== hdhd2 Haloacid dehalogenase-like hydrolase domain-containing protein 2, Danio rerio [Q5BJJ5] ==

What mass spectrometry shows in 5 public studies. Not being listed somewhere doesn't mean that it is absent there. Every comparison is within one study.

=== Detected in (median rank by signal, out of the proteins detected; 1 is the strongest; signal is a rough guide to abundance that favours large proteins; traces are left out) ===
sperm [no. 2500 of 4700 (1 study)]
liver [no. 3300 of 5200 (1 study)]
PAC2 cells [no. 4000 of 6400 (1 study)]
atrium [no. 3600 of 5300 (1 study)]
larval trunk [no. 4000 of 5700 (1 study)]

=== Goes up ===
day 14 (stationary phase) vs day 8 (exponential phase), in zebrafish PAC2 embryonic cell line cultured cells: 1.9x (n=4)
day 28 (late stationary phase) vs day 4 (early exponential phase), in zebrafish PAC2 embryonic cell line cultured cells: 1.5x (n=3)